# PG 18:2_16:1

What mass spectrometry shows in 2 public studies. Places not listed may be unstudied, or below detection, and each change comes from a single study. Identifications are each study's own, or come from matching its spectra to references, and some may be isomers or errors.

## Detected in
• liver (Mus musculus) [1 study]

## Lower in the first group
• esophageal biopsy tissue from patients | esophageal adenocarcinoma vs healthy normal esophagus | 2-fold (n=10)
• liver of adult male mice | chronic 10% CCl4 vs olive oil control | 2-fold (n=6)